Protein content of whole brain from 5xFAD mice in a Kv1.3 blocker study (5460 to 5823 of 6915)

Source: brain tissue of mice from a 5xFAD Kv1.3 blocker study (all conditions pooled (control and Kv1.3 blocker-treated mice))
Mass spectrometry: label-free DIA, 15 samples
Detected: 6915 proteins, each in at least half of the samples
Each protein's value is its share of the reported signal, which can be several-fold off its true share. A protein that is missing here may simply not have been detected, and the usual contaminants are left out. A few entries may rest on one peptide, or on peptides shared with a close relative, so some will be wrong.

5460. Ubap2 Ubiquitin-associated protein 2  3.5 ppm
5461. Wrnip1 ATPase WRNIP1  3.5 ppm
5462. Ncor2 Nuclear receptor corepressor 2  3.5 ppm
5463. Nudt17 m7GpppN-mRNA hydrolase NUDT17  3.5 ppm
5464. Psmd10 26S proteasome non-ATPase regulatory subunit 10  3.5 ppm
5465. Stag1 Cohesin subunit SA-1  3.5 ppm
5466. Naip1 Baculoviral IAP repeat-containing protein 1a  3.5 ppm, seen in 9 of 15
5467. Ip6k1 Inositol hexakisphosphate kinase 1  3.5 ppm
5468. Pcif1 mRNA (2'-O-methyladenosine-N(6)-)-methyltransferase  3.5 ppm
5469. Pnkp Bifunctional polynucleotide phosphatase/kinase  3.5 ppm, seen in 9 of 15
5470. Inpp5k Inositol polyphosphate 5-phosphatase K  3.5 ppm
5471. Ift46 Intraflagellar transport protein 46 homolog  3.5 ppm
5472. Samd14 Sterile alpha motif domain-containing protein 14  3.5 ppm
5473. Slc35b1 Solute carrier family 35 member B1  3.5 ppm, seen in 14 of 15
5474. Szrd1 SUZ RNA-binding domain-containing  3.5 ppm
5475. Bloc1s2 Biogenesis of lysosome-related organelles complex 1 subunit 2  3.5 ppm, seen in 13 of 15
5476. Hmox1 Heme oxygenase 1  3.5 ppm, seen in 14 of 15
5477. Entpd3 Ectonucleoside triphosphate diphosphohydrolase 3  3.5 ppm
5478. Grm8 Metabotropic glutamate receptor 8  3.4 ppm
5479. Stat2 Signal transducer and activator of transcription 2  3.4 ppm
5480. Mtr Methionine synthase  3.4 ppm
5481. Icam1 Intercellular adhesion molecule 1  3.4 ppm, seen in 11 of 15
5482. Susd4 Sushi domain-containing protein 4  3.4 ppm
5483. Itga3 Integrin alpha-3  3.4 ppm
5484. Rpa1 Replication protein A 70 kDa DNA-binding subunit  3.4 ppm
5485. Dnajc2 DnaJ homolog subfamily C member 2  3.4 ppm
5486. Trmt6 tRNA (adenine(58)-N(1))-methyltransferase non-catalytic subunit TRM6  3.4 ppm
5487. Ppil4 Peptidyl-prolyl cis-trans isomerase-like 4  3.4 ppm
5488. Lrrc75a Leucine-rich repeat-containing protein 75A  3.4 ppm
5489. Bad Bcl2-associated agonist of cell death  3.4 ppm
5490. Synpo2 Synaptopodin-2  3.4 ppm, seen in 13 of 15
5491. Gid4 Glucose-induced degradation protein 4 homolog  3.4 ppm
5492. Cbln1 Cerebellin-1  3.4 ppm
5493. Birc2 Baculoviral IAP repeat-containing protein 2  3.4 ppm
5494. Trmt10c tRNA methyltransferase 10 homolog C  3.4 ppm
5495. Jmy Junction-mediating and -regulatory protein  3.3 ppm
5496. Rprd2 Regulation of nuclear pre-mRNA domain-containing protein 2  3.3 ppm
5497. Aatk Serine/threonine-protein kinase LMTK1  3.3 ppm
5498. Rpa3 Replication protein A 14 kDa subunit  3.3 ppm
5499. Swap70 Switch-associated protein 70  3.3 ppm
5500. Brd3 Bromodomain-containing protein 3  3.3 ppm
5501. Gskip GSK3B-interacting protein  3.3 ppm
5502. Psmg3 Proteasome assembly chaperone 3  3.3 ppm, seen in 13 of 15
5503. Dcp1a mRNA-decapping enzyme 1A  3.3 ppm
5504. Lyn Tyrosine-protein kinase Lyn  3.3 ppm
5505. Ikbkb Inhibitor of nuclear factor kappa-B kinase subunit beta  3.3 ppm
5506. Gpr155 Lysosomal cholesterol signaling protein  3.3 ppm
5507. Psmg2 Proteasome assembly chaperone 2  3.3 ppm
5508. Cep41 Centrosomal protein of 41 kDa  3.3 ppm
5509. Foxred1 FAD-dependent oxidoreductase domain-containing protein 1  3.3 ppm
5510. Hspa1a Heat shock 70 kDa protein 1A  3.3 ppm
5511. Pard6a Partitioning defective 6 homolog alpha  3.3 ppm
5512. Gtf3c2 General transcription factor 3C polypeptide 2  3.3 ppm
5513. Anapc5 Anaphase-promoting complex subunit 5  3.3 ppm
5514. Xxylt1 Xyloside xylosyltransferase 1  3.3 ppm
5515. Adcy3 Adenylate cyclase type 3  3.2 ppm
5516. N6amt1  3.2 ppm
5517. Dcaf11 DDB1- and CUL4-associated factor 11  3.2 ppm
5518. Slc25a21 Mitochondrial 2-oxodicarboxylate carrier  3.2 ppm
5519. Clcn2 Chloride channel protein 2  3.2 ppm, seen in 14 of 15
5520. Arih2 E3 ubiquitin-protein ligase ARIH2  3.2 ppm
5521. Phlda3 Pleckstrin homology-like domain family A member 3  3.2 ppm
5522. Tmf1 TATA element modulatory factor  3.2 ppm
5523. Lrfn2 Leucine-rich repeat and fibronectin type-III domain-containing protein 2  3.2 ppm
5524. Mapk8ip2 C-Jun-amino-terminal kinase-interacting protein 2  3.2 ppm
5525. Unc119b Protein unc-119 homolog B  3.2 ppm
5526. Arhgap27 Rho GTPase-activating protein 27  3.2 ppm, seen in 14 of 15
5527. Lrch2 Leucine-rich repeat and calponin homology domain-containing protein 2  3.2 ppm
5528. Tspan14 Tetraspanin-14  3.2 ppm
5529. Gpr107 Protein GPR107  3.2 ppm, seen in 14 of 15
5530. Lpp Lipoma-preferred partner homolog  3.2 ppm
5531. Znf330 Zinc finger protein 330  3.2 ppm, seen in 12 of 15
5532. Slc5a7 High affinity choline transporter 1  3.2 ppm, seen in 12 of 15
5533. Gna12 Guanine nucleotide-binding protein subunit alpha-12  3.2 ppm
5534. Azi2 5-azacytidine-induced protein 2  3.2 ppm
5535. Crnkl1 Crooked neck-like protein 1  3.2 ppm
5536. Lrfn4 Leucine-rich repeat and fibronectin type-III domain-containing protein 4  3.2 ppm
5537. Maf1 Repressor of RNA polymerase III transcription MAF1 homolog  3.2 ppm
5538. Sh2d3c SH2 domain-containing protein 3C  3.2 ppm
5539. Pla2g6 85/88 kDa calcium-independent phospholipase A2  3.2 ppm
5540. Vamp8 Vesicle-associated membrane protein 8  3.2 ppm, seen in 11 of 15
5541. Cfap74 Cilia- and flagella-associated protein 74  3.2 ppm
5542. Mpeg1 Macrophage-expressed gene 1 protein  3.2 ppm, seen in 14 of 15
5543. Slc25a35 Solute carrier family 25 member 35  3.1 ppm
5544. Srd5a3 Polyprenal reductase  3.1 ppm, seen in 11 of 15
5545. Ahctf1 Protein ELYS  3.1 ppm
5546. Exosc1 Exosome complex component CSL4  3.1 ppm
5547. Fam163b Protein FAM163B  3.1 ppm, seen in 13 of 15
5548. Spsb3 SPRY domain-containing SOCS box protein 3  3.1 ppm
5549. Marchf7 E3 ubiquitin-protein ligase MARCHF7  3.1 ppm
5550. Kctd19 BTB/POZ domain-containing protein KCTD19  3.1 ppm
5551. P4htm Transmembrane prolyl 4-hydroxylase  3.1 ppm
5552. Ptpn4 Tyrosine-protein phosphatase non-receptor type 4  3.1 ppm
5553. Gtf2e2 General transcription factor IIE subunit 2  3.1 ppm
5554. Srek1 Splicing regulatory glutamine/lysine-rich protein 1  3.1 ppm, seen in 13 of 15
5555. Prcp Lysosomal Pro-X carboxypeptidase  3.1 ppm, seen in 14 of 15
5556. Dcaf6 DDB1- and CUL4-associated factor 6  3.1 ppm
5557. Map3k4 Mitogen-activated protein kinase kinase kinase 4  3.1 ppm
5558. Nfat5 Nuclear factor of activated T-cells 5  3.1 ppm
5559. Osbpl3 Oxysterol-binding protein-related protein 3  3.1 ppm
5560. Slc6a4 Sodium-dependent serotonin transporter  3.1 ppm
5561. Npm3 Nucleoplasmin-3  3.1 ppm, seen in 13 of 15
5562. Cnot4 CCR4-NOT transcription complex subunit 4  3.1 ppm
5563. Elac1 Zinc phosphodiesterase ELAC protein 1  3.1 ppm
5564. Nrip3 Nuclear receptor-interacting protein 3  3.1 ppm
5565. Prkg2 cGMP-dependent protein kinase 2  3.1 ppm
5566. Pias1 E3 SUMO-protein ligase PIAS1  3.1 ppm
5567. Gtf3c4 General transcription factor 3C polypeptide 4  3.1 ppm
5568. Ubr7 Putative E3 ubiquitin-protein ligase UBR7  3.1 ppm
5569. Smim14 Small integral membrane protein 14  3.1 ppm
5570. Atrip ATR-interacting protein  3.1 ppm, seen in 10 of 15
5571. Pard3 Partitioning defective 3 homolog  3.1 ppm, seen in 12 of 15
5572. Mon1a Vacuolar fusion protein MON1 homolog A  3.1 ppm
5573. Hspb8 Heat shock protein beta-8  3 ppm, seen in 13 of 15
5574. Senp7 Sentrin-specific protease 7  3 ppm
5575. Dph2 2-(3-amino-3-carboxypropyl)histidine synthase subunit 2  3 ppm
5576. Hgsnat Heparan-alpha-glucosaminide N-acetyltransferase  3 ppm
5577. Slc35b4 Nucleotide sugar transporter SLC35B4  3 ppm
5578. Atpaf2 ATP synthase mitochondrial F1 complex assembly factor 2  3 ppm
5579. Rhoc Rho-related GTP-binding protein RhoC  3 ppm
5580. Lztr1 Leucine-zipper-like transcriptional regulator 1  3 ppm, seen in 14 of 15
5581. Slc10a4 Sodium/bile acid cotransporter 4  3 ppm, seen in 12 of 15
5582. Zdhhc20 Palmitoyltransferase ZDHHC20  3 ppm, seen in 10 of 15
5583. Deptor DEP domain-containing mTOR-interacting protein  3 ppm
5584. Nme7 Nucleoside diphosphate kinase homolog 7  3 ppm
5585. Chd5 Chromodomain-helicase-DNA-binding protein 5  3 ppm
5586. Atg2a Autophagy-related protein 2 homolog A  3 ppm
5587. Mpped2 Metallophosphoesterase MPPED2  3 ppm
5588. Ap4s1 AP-4 complex subunit sigma-1  3 ppm
5589. Dync2i2 Cytoplasmic dynein 2 intermediate chain 2  3 ppm
5590. Depdc5 GATOR1 complex protein DEPDC5  3 ppm
5591. Ctdp1 RNA polymerase II subunit A C-terminal domain phosphatase  3 ppm
5592. Trafd1 TRAF-type zinc finger domain-containing protein 1  3 ppm
5593. Sugp1 SURP and G-patch domain-containing protein 1  3 ppm
5594. Asic2 Acid-sensing ion channel 2  3 ppm, seen in 13 of 15
5595. C7orf50  3 ppm
5596. Immp1l Mitochondrial inner membrane protease subunit 1  3 ppm
5597. Smg9 Nonsense-mediated mRNA decay factor SMG9  3 ppm
5598. Glcci1 Glucocorticoid-induced transcript 1 protein  3 ppm
5599. Cux1  3 ppm
5600. Colgalt1 Procollagen galactosyltransferase 1  3 ppm
5601. Sema4b Semaphorin-4B  3 ppm
5602. Ppie Peptidyl-prolyl cis-trans isomerase E  3 ppm
5603. Ighm Immunoglobulin heavy constant mu  3 ppm, seen in 13 of 15
5604. Commd8 COMM domain-containing protein 8  3 ppm
5605. Rtn2 Reticulon-2  3 ppm
5606. Marchf1 E3 ubiquitin-protein ligase MARCHF1  3 ppm, seen in 14 of 15
5607. Insyn2a Inhibitory synaptic factor 2A  2.9 ppm
5608. Srxn1 Sulfiredoxin-1  2.9 ppm
5609. Cdkl4 Cyclin-dependent kinase-like 4  2.9 ppm
5610. Tle5 TLE family member 5  2.9 ppm
5611. Coil Coilin  2.9 ppm
5612. Zmym3 Zinc finger MYM-type protein 3  2.9 ppm
5613. Dtd2 D-aminoacyl-tRNA deacylase 2  2.9 ppm
5614. Nhlrc3 NHL repeat-containing protein 3  2.9 ppm, seen in 14 of 15
5615. Mrps18a Large ribosomal subunit protein mL66  2.9 ppm
5616. Ybx3 Y-box-binding protein 3  2.9 ppm
5617. Nudt7 Peroxisomal coenzyme A diphosphatase NUDT7  2.9 ppm
5618. Lsm5 U6 snRNA-associated Sm-like protein LSm5  2.9 ppm
5619. Abhd17a Alpha/beta hydrolase domain-containing protein 17A  2.9 ppm
5620. Nap1l5 Nucleosome assembly protein 1-like 5  2.9 ppm
5621. Nmnat3 Nicotinamide/nicotinic acid mononucleotide adenylyltransferase 3  2.9 ppm
5622. Ntn4 Netrin-4  2.9 ppm
5623. Yap1 Transcriptional coactivator YAP1  2.9 ppm
5624. Pex26 Peroxisome assembly protein 26  2.9 ppm, seen in 13 of 15
5625. Antkmt Adenine nucleotide translocase lysine N-methyltransferase  2.9 ppm
5626. Man2b2 Epididymis-specific alpha-mannosidase  2.9 ppm
5627. Slc7a4 Cationic amino acid transporter 4  2.9 ppm
5628. Vps37b Vacuolar protein sorting-associated protein 37B  2.9 ppm
5629. Exosc8 Exosome complex component RRP43  2.9 ppm
5630. Mnat1 CDK-activating kinase assembly factor MAT1  2.9 ppm, seen in 14 of 15
5631. Stn1 CST complex subunit STN1  2.9 ppm
5632. Znf385a Zinc finger protein 385A  2.9 ppm
5633. Fam107a Actin-associated protein FAM107A  2.9 ppm, seen in 12 of 15
5634. Cacul1 CDK2-associated and cullin domain-containing protein 1  2.9 ppm
5635. Kbtbd3 Kelch repeat and BTB domain-containing protein 3  2.8 ppm, seen in 11 of 15
5636. Nicn1 Nicolin-1  2.8 ppm, seen in 13 of 15
5637. Lrrc49 Leucine-rich repeat-containing protein 49  2.8 ppm
5638. Agbl4 Cytosolic carboxypeptidase 6  2.8 ppm
5639. Pcdhb18 Protocadherin beta-18  2.8 ppm, seen in 10 of 15
5640. Nkain4 Sodium/potassium-transporting ATPase subunit beta-1-interacting protein 4  2.8 ppm, seen in 14 of 15
5641. Fzd2 Frizzled-2  2.8 ppm, seen in 12 of 15
5642. Plpp4 Phospholipid phosphatase 4  2.8 ppm, seen in 14 of 15
5643. Nrp1 Neuropilin-1  2.8 ppm
5644. Pfdn6 Prefoldin subunit 6  2.8 ppm, seen in 11 of 15
5645. Psmg4 Proteasome assembly chaperone 4  2.8 ppm, seen in 11 of 15
5646. Bex3 Protein BEX3  2.8 ppm, seen in 14 of 15
5647. Tspan13 Tetraspanin-13  2.8 ppm, seen in 14 of 15
5648. Bri3 Membrane protein BRI3  2.8 ppm, seen in 13 of 15
5649. Rnf213 E3 ubiquitin-protein ligase RNF213  2.8 ppm
5650. Sgsm2 Small G protein signaling modulator 2  2.8 ppm
5651. Slc7a1 High affinity cationic amino acid transporter 1  2.8 ppm, seen in 13 of 15
5652. Dcaf1 DDB1- and CUL4-associated factor 1  2.8 ppm
5653. Igtp Immunity-related GTPase family M protein 3  2.8 ppm
5654. Dph1 2-(3-amino-3-carboxypropyl)histidine synthase subunit 1  2.8 ppm
5655. Scaf4 SR-related and CTD-associated factor 4  2.8 ppm, seen in 13 of 15
5656. Lratd1 Protein LRATD1  2.8 ppm
5657. Dhfr Dihydrofolate reductase  2.7 ppm
5658. Enc1 Ectoderm-neural cortex protein 1  2.7 ppm, seen in 13 of 15
5659. Tapbp Tapasin  2.7 ppm, seen in 14 of 15
5660. Brap BRCA1-associated protein  2.7 ppm
5661. Ppcs Phosphopantothenate--cysteine ligase  2.7 ppm
5662. Kcnj11 ATP-sensitive inward rectifier potassium channel 11  2.7 ppm, seen in 12 of 15
5663. Ormdl3 ORM1-like protein 3  2.7 ppm, seen in 14 of 15
5664. Tubgcp5 Gamma-tubulin complex component 5  2.7 ppm
5665. Znrf1 E3 ubiquitin-protein ligase ZNRF1  2.7 ppm, seen in 10 of 15
5666. Ddx20 Probable ATP-dependent RNA helicase DDX20  2.7 ppm
5667. Smim43 Small integral membrane protein 43  2.7 ppm, seen in 13 of 15
5668. Txnl4a Thioredoxin-like protein 4A  2.7 ppm
5669. Itgb5 Integrin beta-5  2.7 ppm
5670. Cmc4 Cx9C motif-containing protein 4  2.7 ppm, seen in 13 of 15
5671. Xkr7 XK-related protein 7  2.7 ppm
5672. Lipe Hormone-sensitive lipase  2.7 ppm, seen in 14 of 15
5673. Crybb1 Beta-crystallin B1  2.7 ppm
5674. Fhl3 Four and a half LIM domains protein 3  2.7 ppm, seen in 12 of 15
5675. Bst2 Bone marrow stromal antigen 2  2.7 ppm, seen in 13 of 15
5676. Cdc73 Parafibromin  2.7 ppm
5677. Col6a2 Collagen alpha-2(VI) chain  2.7 ppm, seen in 10 of 15
5678. Mrpl20 Large ribosomal subunit protein bL20m  2.7 ppm
5679. Ggact Gamma-glutamylaminecyclotransferase  2.7 ppm
5680. Tspan4 Tetraspanin-4  2.7 ppm, seen in 14 of 15
5681. Arhgef25 Rho guanine nucleotide exchange factor 25  2.7 ppm
5682. Ssu72 RNA polymerase II subunit A C-terminal domain phosphatase SSU72  2.7 ppm
5683. Phax Phosphorylated adapter RNA export protein  2.7 ppm
5684. Rock1 Rho-associated protein kinase 1  2.7 ppm
5685. Fam114a1 Protein Noxp20  2.6 ppm
5686. Ube2a Ubiquitin-conjugating enzyme E2 A  2.6 ppm, seen in 14 of 15
5687. Ttpa Alpha-tocopherol transfer protein  2.6 ppm
5688. Isoc2b Isochorismatase domain-containing protein 2B  2.6 ppm
5689. Lmf2 Lipase maturation factor 2  2.6 ppm, seen in 14 of 15
5690. Mcoln1 Mucolipin-1  2.6 ppm
5691. Klhl3 Kelch-like protein 3  2.6 ppm
5692. Suco SUN domain-containing ossification factor  2.6 ppm, seen in 12 of 15
5693. Tmbim6 Bax inhibitor 1  2.6 ppm, seen in 14 of 15
5694. Pofut1 GDP-fucose protein O-fucosyltransferase 1  2.6 ppm
5695. Zfyve28 Lateral signaling target protein 2 homolog  2.6 ppm
5696. Lrrc20 Leucine-rich repeat-containing protein 20  2.6 ppm
5697. Stox2 Storkhead-box protein 2  2.6 ppm
5698. Kcnk2 Potassium channel subfamily K member 2  2.6 ppm
5699. Ptpn3 Tyrosine-protein phosphatase non-receptor type 3  2.6 ppm
5700. Fosb Protein FosB  2.6 ppm, seen in 14 of 15
5701. Gga2 ADP-ribosylation factor-binding protein GGA2  2.6 ppm
5702. Flrt3 Leucine-rich repeat transmembrane protein FLRT3  2.6 ppm
5703. Prkrip1 PRKR-interacting protein 1  2.6 ppm, seen in 13 of 15
5704. Fam50a Protein FAM50A  2.6 ppm, seen in 14 of 15
5705. Cep97 Centrosomal protein of 97 kDa  2.6 ppm
5706. Tspan31 Tetraspanin-31  2.6 ppm
5707. Klhl26 Kelch-like protein 26  2.6 ppm
5708. Smoc2 SPARC-related modular calcium-binding protein 2  2.5 ppm, seen in 11 of 15
5709. Exosc4 Exosome complex component RRP41  2.5 ppm
5710. Tafa2 Chemokine-like protein TAFA-2  2.5 ppm
5711. Tmem258 Dolichyl-diphosphooligosaccharide--protein glycosyltransferase subunit TMEM258  2.5 ppm, seen in 14 of 15
5712. Smarcal1 SWI/SNF-related matrix-associated actin-dependent regulator of chromatin subfamily A-like protein 1  2.5 ppm
5713. Sorbs3 Vinexin  2.5 ppm
5714. Neto1 Neuropilin and tolloid-like protein 1  2.5 ppm, seen in 14 of 15
5715. Rbm27 RNA-binding protein 27  2.5 ppm, seen in 14 of 15
5716. Dbr1 Lariat debranching enzyme  2.5 ppm, seen in 14 of 15
5717. Kcnq5 Potassium voltage-gated channel subfamily KQT member 5  2.5 ppm
5718. Ntpcr Cancer-related nucleoside-triphosphatase homolog  2.5 ppm
5719. Slitrk3 SLIT and NTRK-like protein 3  2.5 ppm, seen in 14 of 15
5720. Adra2a Alpha-2A adrenergic receptor  2.5 ppm
5721. Slc8a3 Sodium/calcium exchanger 3  2.5 ppm, seen in 14 of 15
5722. Tor1aip2  2.5 ppm
5723. Srsf9 Serine/arginine-rich splicing factor 9  2.5 ppm, seen in 13 of 15
5724. Epb41l4b Band 4.1-like protein 4B  2.5 ppm
5725. Fuca1 Tissue alpha-L-fucosidase  2.5 ppm
5726. Rbm15 RNA-binding protein 15  2.5 ppm
5727. Fbxo38 F-box only protein 38  2.5 ppm
5728. Thra Thyroid hormone receptor alpha  2.5 ppm
5729. Sptlc2 Serine palmitoyltransferase 2  2.5 ppm
5730. Ccdc12 Coiled-coil domain-containing protein 12  2.5 ppm
5731. Rnf220 E3 ubiquitin-protein ligase Rnf220  2.5 ppm, seen in 14 of 15
5732. Cdc42ep1 Cdc42 effector protein 1  2.4 ppm
5733. Eloa Elongin-A  2.4 ppm
5734. Ivns1abp Influenza virus NS1A-binding protein homolog  2.4 ppm
5735. Stradb STE20-related kinase adapter protein beta  2.4 ppm
5736. Gab1 GRB2-associated-binding protein 1  2.4 ppm
5737. Bltp2 Bridge-like lipid transfer protein family member 2  2.4 ppm
5738. Lrrc14 Leucine-rich repeat-containing protein 14  2.4 ppm
5739. Dcx Neuronal migration protein doublecortin  2.4 ppm
5740. Tyw5 tRNA wybutosine-synthesizing protein 5  2.4 ppm
5741. Atp9b Probable phospholipid-transporting ATPase IIB  2.4 ppm
5742. Wwp2 NEDD4-like E3 ubiquitin-protein ligase WWP2  2.4 ppm
5743. Map4k5 Mitogen-activated protein kinase kinase kinase kinase 5  2.4 ppm
5744. Slc25a29 Mitochondrial basic amino acids transporter  2.4 ppm
5745. Otulin Ubiquitin thioesterase otulin  2.4 ppm
5746. Kndc1 Kinase non-catalytic C-lobe domain-containing protein 1  2.4 ppm
5747. Nifk MKI67 FHA domain-interacting nucleolar phosphoprotein  2.4 ppm
5748. Arl10 ADP-ribosylation factor-like protein 10  2.4 ppm, seen in 9 of 15
5749. Ly86 Lymphocyte antigen 86  2.4 ppm
5750. F13a1 Coagulation factor XIII A chain  2.4 ppm
5751. Cbx6 Chromobox protein homolog 6  2.4 ppm
5752. Zbtb20 Zinc finger and BTB domain-containing protein 20  2.4 ppm
5753. Unc93b1 Protein unc-93 homolog B1  2.4 ppm, seen in 14 of 15
5754. Unc80 Protein unc-80 homolog  2.4 ppm
5755. Retreg1 Reticulophagy regulator 1  2.4 ppm, seen in 13 of 15
5756. Rpp30 Ribonuclease P protein subunit p30  2.4 ppm
5757. Nat10 RNA cytidine acetyltransferase  2.4 ppm
5758. Lmf1 Lipase maturation factor 1  2.4 ppm
5759. Exosc2 Exosome complex component RRP4  2.4 ppm, seen in 14 of 15
5760. Dcc Netrin receptor DCC  2.4 ppm
5761. Tnip1 TNFAIP3-interacting protein 1  2.4 ppm
5762. Map2k5 Dual specificity mitogen-activated protein kinase kinase 5  2.3 ppm
5763. Slc13a3 Na(+)/dicarboxylate cotransporter 3  2.3 ppm, seen in 11 of 15
5764. Dpp4 Dipeptidyl peptidase 4  2.3 ppm, seen in 13 of 15
5765. Adck5 Uncharacterized aarF domain-containing protein kinase 5  2.3 ppm, seen in 14 of 15
5766. Mbnl1 Muscleblind-like protein 1  2.3 ppm
5767. Bloc1s3 Biogenesis of lysosome-related organelles complex 1 subunit 3  2.3 ppm
5768. Ica1l Islet cell autoantigen 1-like protein  2.3 ppm
5769. Kank2 KN motif and ankyrin repeat domain-containing protein 2  2.3 ppm
5770. Slc49a4 Solute carrier family 49 member 4  2.3 ppm
5771. Nectin2 Nectin-2  2.3 ppm, seen in 12 of 15
5772. Nalcn Sodium leak channel NALCN  2.3 ppm, seen in 14 of 15
5773. Carmil1 F-actin-uncapping protein LRRC16A  2.3 ppm
5774. Cimip2b Ciliary microtubule inner protein 2B  2.3 ppm, seen in 13 of 15
5775. Pds5a Sister chromatid cohesion protein PDS5 homolog A  2.3 ppm
5776. Mug1 Murinoglobulin-1  2.3 ppm, seen in 13 of 15
5777. Mettl3 N(6)-adenosine-methyltransferase catalytic subunit METTL3  2.3 ppm
5778. Ephx4 Epoxide hydrolase 4  2.3 ppm, seen in 14 of 15
5779. Snx19 Sorting nexin-19  2.3 ppm, seen in 14 of 15
5780. Mrpl30 Large ribosomal subunit protein uL30m  2.3 ppm
5781. Nadk NAD kinase  2.3 ppm
5782. Tubgcp6 Gamma-tubulin complex component 6  2.3 ppm, seen in 13 of 15
5783. Vps37c Vacuolar protein sorting-associated protein 37C  2.3 ppm
5784. Ttll1 Polyglutamylase complex subunit TTLL1  2.3 ppm
5785. Cemip2 Cell surface hyaluronidase  2.3 ppm, seen in 11 of 15
5786. Scoc Short coiled-coil protein  2.2 ppm
5787. Kcnk4 Potassium channel subfamily K member 4  2.2 ppm, seen in 11 of 15
5788. S100a4 Protein S100-A4  2.2 ppm
5789. Wdr90 WD repeat-containing protein 90  2.2 ppm, seen in 8 of 15
5790. Kcnj9 G protein-activated inward rectifier potassium channel 3  2.2 ppm
5791. Slc35b2 Adenosine 3'-phospho 5'-phosphosulfate transporter 1  2.2 ppm, seen in 13 of 15
5792. Zftraf1 Zinc finger TRAF-type-containing protein 1  2.2 ppm
5793. Tmem120a Transmembrane protein 120A  2.2 ppm
5794. Keap1 Kelch-like ECH-associated protein 1  2.2 ppm
5795. Edem3 ER degradation-enhancing alpha-mannosidase-like protein 3  2.2 ppm, seen in 13 of 15
5796. Scd2 Stearoyl-CoA desaturase 2  2.2 ppm, seen in 13 of 15
5797. Rgs3 Regulator of G-protein signaling 3  2.2 ppm
5798. Slc48a1 Heme transporter HRG1  2.2 ppm
5799. Atg13 Autophagy-related protein 13  2.2 ppm
5800. Gtf2h2 General transcription factor IIH subunit 2  2.2 ppm, seen in 10 of 15
5801. Itga7 Integrin alpha-7  2.2 ppm, seen in 14 of 15
5802. Plcxd2 PI-PLC X domain-containing protein 2  2.2 ppm
5803. Gstm4 Glutathione S-transferase Mu 4  2.2 ppm
5804. Atrnl1 Attractin-like protein 1  2.2 ppm
5805. Mrpl57 Large ribosomal subunit protein mL63  2.2 ppm, seen in 8 of 15
5806. Eif4enif1 Eukaryotic translation initiation factor 4E transporter  2.2 ppm
5807. Manba Beta-mannosidase  2.2 ppm
5808. Ptrh1 Probable peptidyl-tRNA hydrolase  2.2 ppm, seen in 12 of 15
5809. Pxn Paxillin  2.2 ppm
5810. Phactr4 Phosphatase and actin regulator 4  2.2 ppm
5811. Ulk3 Serine/threonine-protein kinase ULK3  2.2 ppm
5812. Mocs2  2.2 ppm
5813. Tbpl1 TATA box-binding protein-like 1  2.2 ppm
5814. Amot Angiomotin  2.2 ppm
5815. Ttc27 Tetratricopeptide repeat protein 27  2.2 ppm, seen in 11 of 15
5816. Appbp2 Amyloid protein-binding protein 2  2.1 ppm, seen in 10 of 15
5817. Plekhm2 Pleckstrin homology domain-containing family M member 2  2.1 ppm
5818. Atf2 Cyclic AMP-dependent transcription factor ATF-2  2.1 ppm
5819. Map3k12 Mitogen-activated protein kinase kinase kinase 12  2.1 ppm
5820. Lipa Lysosomal acid lipase/cholesteryl ester hydrolase  2.1 ppm, seen in 14 of 15
5821. Gbp7 Guanylate-binding protein 7  2.1 ppm
5822. Gbp6 Guanylate-binding protein 6  2.1 ppm, seen in 14 of 15
5823. Exosc9 Exosome complex component RRP45  2.1 ppm